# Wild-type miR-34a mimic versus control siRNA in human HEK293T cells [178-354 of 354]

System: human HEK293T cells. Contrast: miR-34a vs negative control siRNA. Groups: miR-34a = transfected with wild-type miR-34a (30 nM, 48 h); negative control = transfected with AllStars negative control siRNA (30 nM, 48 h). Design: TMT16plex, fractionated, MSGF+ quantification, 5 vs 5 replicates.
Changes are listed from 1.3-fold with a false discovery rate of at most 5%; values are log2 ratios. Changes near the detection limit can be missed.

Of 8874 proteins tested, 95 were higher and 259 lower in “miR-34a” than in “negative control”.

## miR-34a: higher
gene name,protein,log2 ratio,consistent replicates
NAP1L1,Nucleosome assembly protein 1 like 1,+0.4,5/5
MORF4L2,Mortality factor 4-like protein 2,+0.4,5/5
ZC3H6,Zinc finger CCCH domain-containing protein 6,+0.4,5/5
PIK3R3,Phosphatidylinositol 3-kinase regulatory subunit gamma,+0.4,5/5
DNAAF3,Dynein axonemal assembly factor 3,+0.4,5/5
SEPTIN8,Septin,+0.4,5/5
CCNT2,Cyclin-T2,+0.4,5/5

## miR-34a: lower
gene,protein,log2 ratio,consistent replicates
KMT2B,[histone H3]-lysine(4) N-methyltransferase,-0.5,5/5
FAM219A,Family with sequence similarity 219 member A,-0.5,5/5
SNX12,Sorting nexin-12,-0.5,5/5
SIX5,Homeobox protein SIX5,-0.5,5/5
LIMA1,LIM domain and actin-binding protein 1,-0.5,5/5
PALLD,Palladin,-0.5,5/5
SLC44A2,Choline transporter-like protein 2,-0.5,5/5
JARID2,Protein Jumonji,-0.5,5/5
TIGD1,Tigger transposable element-derived protein 1,-0.5,5/5
DNAJC24,DnaJ homolog subfamily C member 24,-0.5,5/5
CNNM3,Metal transporter CNNM3,-0.5,5/5
LRRC40,Leucine-rich repeat-containing protein 40,-0.5,5/5
UBOX5,RING finger protein 37,-0.5,5/5
SYP,Synaptophysin,-0.5,5/5
NDRG1,Protein NDRG1,-0.5,5/5
MIDEAS,Mitotic deacetylase associated SANT domain protein,-0.5,5/5
LRRC8A,Volume-regulated anion channel subunit LRRC8A,-0.5,5/5
CRMP1,Collapsin response mediator protein 1,-0.5,5/5
PXDC1,PX domain-containing protein 1,-0.5,5/5
SLC35A4,SLC35A4 upstream open reading frame protein,-0.5,5/5
SAP30BP,SAP30-binding protein,-0.5,5/5
STAT2,Signal transducer and activator of transcription,-0.5,5/5
IGSF3,Immunoglobulin superfamily member 3,-0.5,5/5
NACC1,Nucleus accumbens-associated protein 1,-0.5,5/5
NAGPA,N-acetylglucosamine-1-phosphodiester alpha-N-acetylglucosaminidase,-0.5,5/5
FGFR1,receptor protein-tyrosine kinase,-0.5,5/5
ARID4A,AT-rich interactive domain-containing protein 4A,-0.5,5/5
SOX9,Transcription factor SOX-9,-0.5,5/5
GINS3,DNA replication complex GINS protein PSF3,-0.5,5/5
DUSP22,Dual specificity phosphatase 22,-0.5,5/5
SNAPC2,snRNA-activating protein complex subunit 2,-0.5,5/5
RBM38,RNA binding motif protein 38,-0.5,5/5
TTLL4,Tubulin tyrosine ligase like 4,-0.5,5/5
PRKCQ,Protein kinase C theta type,-0.5,5/5
MPP2,MAGUK p55 scaffold protein 2,-0.5,5/5
DMWD,"DM1 locus, WD repeat containing",-0.5,5/5
TSEN15,tRNA-splicing endonuclease subunit Sen15,-0.5,5/5
IMPDH1,Inosine-5'-monophosphate dehydrogenase 1,-0.5,5/5
UBN2,Ubinuclein-2,-0.5,5/5
TMEM109,Voltage-gated monoatomic cation channel TMEM109,-0.5,5/5
AAGAB,Alpha- and gamma-adaptin-binding protein p34,-0.5,5/5
HLA-F,"HLA class I histocompatibility antigen, alpha chain F",-0.5,5/5
INA,Alpha-internexin,-0.5,5/5
MMP15,Matrix metalloproteinase-15,-0.5,5/5
CDC42BPG,Serine/threonine-protein kinase MRCK gamma,-0.5,5/5
MAP2K1,Dual specificity mitogen-activated protein kinase kinase 1,-0.5,5/5
BATF3,Basic leucine zipper transcriptional factor ATF-like 3,-0.5,5/5
FBH1,DNA 3'-5' helicase,-0.5,5/5
TMSB10,Thymosin beta-10,-0.5,5/5
PKMYT1,Membrane-associated tyrosine- and threonine-specific cdc2-inhibitory kinase,-0.5,5/5
RGCC,Regulator of cell cycle RGCC,-0.5,5/5
PML,Protein PML,-0.5,5/5
NPL,N-acetylneuraminate lyase,-0.5,5/5
SDC1,Syndecan-1,-0.5,5/5
CASZ1,Zinc finger protein castor homolog 1,-0.5,5/5
MAML1,Mastermind-like protein 1,-0.5,5/5
GHDC,GH3 domain containing,-0.5,5/5
AFF1,AF4/FMR2 family member 1,-0.5,5/5
FOXO3,Forkhead box protein O3,-0.5,5/5
SCRIB,Protein scribble homolog,-0.5,5/5
SLC2A3,"Solute carrier family 2, facilitated glucose transporter member 3",-0.5,5/5
AKAP13,A-kinase anchor protein 13,-0.5,5/5
YBX2,Y-box-binding protein 2,-0.5,5/5
RRAS,Ras-related protein R-Ras,-0.5,5/5
HDAC1,Histone deacetylase 1,-0.5,5/5
PLD2,Phospholipase D2,-0.5,5/5
ASIC1,Acid sensing ion channel subunit 1,-0.5,5/5
MAP3K3,Mitogen-activated protein kinase kinase kinase 3,-0.5,5/5
SFMBT2,Scm like with four mbt domains 2,-0.5,5/5
LRRC8D,Volume-regulated anion channel subunit LRRC8D,-0.5,5/5
RNF10,E3 ubiquitin-protein ligase RNF10,-0.5,5/5
NR6A1,Nuclear receptor subfamily 6 group A member 1,-0.5,5/5
GINS1,DNA replication complex GINS protein PSF1,-0.5,5/5
LZTS2,Leucine zipper putative tumor suppressor 2,-0.5,5/5
TRIM14,Tripartite motif-containing protein 14,-0.5,5/5
ST3GAL6,"ST3 beta-galactoside alpha-2,3-sialyltransferase 6",-0.5,5/5
PACS1,Phosphofurin acidic cluster sorting protein 1,-0.5,5/5
JUND,Transcription factor JunD,-0.5,5/5
JRK,Jerky protein homolog,-0.5,5/5
MYO1C,Myosin IC,-0.5,5/5
PTPRU,Receptor-type tyrosine-protein phosphatase U,-0.5,5/5
NOTCH2,Neurogenic locus notch homolog protein 2,-0.5,5/5
FLYWCH1,FLYWCH-type zinc finger-containing protein 1,-0.4,5/5
TFDP2,Transcription factor Dp-2,-0.4,5/5
RAP1GAP,RAP1 GTPase activating protein,-0.4,5/5
INPPL1,"Phosphatidylinositol 3,4,5-trisphosphate 5-phosphatase 2",-0.4,5/5
CRIP2,Cysteine-rich protein 2,-0.4,5/5
BCORL1,BCL-6 corepressor-like protein 1,-0.4,5/5
SEPTIN3,Neuronal-specific septin-3,-0.4,5/5
UBXN2B,UBX domain-containing protein 2B,-0.4,5/5
B4GALT3,"Beta-1,4-galactosyltransferase 3",-0.4,5/5
FLOT1,Flotillin-1,-0.4,5/5
SURF4,Surfeit locus protein 4,-0.4,5/5
CBX2,Chromobox protein homolog 2,-0.4,5/5
RAB39A,Ras-related protein Rab-39A,-0.4,5/5
ERLIN1,Erlin-1,-0.4,5/5
SULT2A1,Sulfotransferase 2A1,-0.4,5/5
SLC27A4,Long-chain fatty acid transport protein 4,-0.4,5/5
INF2,Inverted formin 2,-0.4,5/5
ELOVL2,Very long chain fatty acid elongase 2,-0.4,5/5
CYRIB,CYFIP-related Rac1 interactor B,-0.4,5/5
DENND2B,DENN domain containing 2B,-0.4,5/5
TRPC4AP,Short transient receptor potential channel 4-associated protein,-0.4,5/5
SH2B2,SH2B adapter protein 2,-0.4,5/5
GORASP2,Golgi reassembly-stacking protein 2,-0.4,5/5
RPIA,Ribose-5-phosphate isomerase,-0.4,5/5
PIK3CB,"Phosphatidylinositol 4,5-bisphosphate 3-kinase catalytic subunit beta isoform",-0.4,5/5
DPF1,Double PHD fingers 1,-0.4,5/5
GOLPH3L,Golgi phosphoprotein 3-like,-0.4,5/5
TAX1BP3,Tax1-binding protein 3,-0.4,5/5
AHDC1,Transcription factor Gibbin,-0.4,5/5
RBPMS2,RNA-binding protein with multiple splicing 2,-0.4,5/5
RBMS2,"RNA-binding motif, single-stranded-interacting protein 2",-0.4,5/5
DHCR7,7-dehydrocholesterol reductase,-0.4,5/5
RGS17,Regulator of G-protein signaling 17,-0.4,5/5
LOX,Protein-lysine 6-oxidase,-0.4,5/5
STMN3,Stathmin-3,-0.4,5/5
AMOTL1,Angiomotin-like protein 1,-0.4,5/5
SNX15,Sorting nexin-15,-0.4,5/5
KIF1A,Kinesin family member 1A,-0.4,5/5
CD109,CD109 antigen,-0.4,5/5
RAD54L2,Helicase ARIP4,-0.4,5/5
FHL2,Four and a half LIM domains protein 2,-0.4,5/5
KSR1,Kinase suppressor of Ras 1,-0.4,5/5
SEMA4C,Semaphorin-4C,-0.4,5/5
KLHDC8B,Kelch domain-containing protein 8B,-0.4,5/5
ZNF142,Zinc finger protein 142,-0.4,5/5
LDAH,Lipid droplet-associated hydrolase,-0.4,5/5
FANCG,FA complementation group G,-0.4,5/5
FBRSL1,Fibrosin like 1,-0.4,5/5
HGH1,Protein HGH1 homolog,-0.4,5/5
ATP1A3,Sodium/potassium-transporting ATPase subunit alpha-3,-0.4,5/5
MTMR9,Myotubularin-related protein 9,-0.4,5/5
PHF14,PHD finger protein 14,-0.4,5/5
PCBP3,Poly(rC) binding protein 3,-0.4,5/5
DDX10,Probable ATP-dependent RNA helicase DDX10,-0.4,5/5
C1orf198,Uncharacterized protein C1orf198,-0.4,5/5
CDK18,Cyclin-dependent kinase 18,-0.4,5/5
NDST1,Bifunctional heparan sulfate N-deacetylase/N-sulfotransferase 1,-0.4,5/5
CHPF,Hexosyltransferase,-0.4,5/5
FAM171A1,Protein FAM171A1,-0.4,5/5
LPCAT3,Lysophosphatidylcholine acyltransferase 3,-0.4,5/5
B4GALNT1,"Beta-1,4 N-acetylgalactosaminyltransferase 1",-0.4,5/5
PLXND1,Plexin-D1,-0.4,5/5
R3HDM1,R3H domain-containing protein 1,-0.4,5/5
GNPDA1,Glucosamine-6-phosphate deaminase 1,-0.4,5/5
ADAM15,Disintegrin and metalloproteinase domain-containing protein 15,-0.4,5/5
ARHGAP29,Rho GTPase activating protein 29,-0.4,5/5
PTPN18,protein-tyrosine-phosphatase,-0.4,5/5
PEAK1,Inactive tyrosine-protein kinase PEAK1,-0.4,5/5
NLRX1,NLR family member X1,-0.4,5/5
VPS4A,Vacuolar protein sorting-associated protein 4A,-0.4,5/5
MTCL1,Microtubule cross-linking factor 1,-0.4,5/5
IFRD2,Interferon-related developmental regulator 2,-0.4,5/5
ELMO1,Engulfment and cell motility protein 1,-0.4,5/5
CRTC1,CREB-regulated transcription coactivator 1,-0.4,5/5
LNX2,Ligand of Numb protein X 2,-0.4,5/5
ELAVL2,ELAV-like protein 2,-0.4,5/5
SLC8A1,Sodium/calcium exchanger 1,-0.4,5/5
TBC1D25,TBC1 domain family member 25,-0.4,5/5
ATXN1L,Ataxin-1-like,-0.4,5/5
FUT8,"Alpha-(1,6)-fucosyltransferase",-0.4,5/5
RGS7,Regulator of G protein signaling 7,-0.4,5/5
PLA2G15,Lysosomal phospholipase A and acyltransferase,-0.4,5/5
SOBP,Sine oculis-binding protein homolog,-0.4,5/5
TAF4B,Transcription initiation factor TFIID subunit 4B,-0.4,5/5
HLA-DQB1,"HLA class II histocompatibility antigen, DQ beta 1 chain",-0.4,5/5
HASPIN,Serine/threonine-protein kinase haspin,-0.4,5/5
DAB2,Disabled homolog 2,-0.4,5/5
Mgu,Uroporphyrinogen-III synthase,-0.4,5/5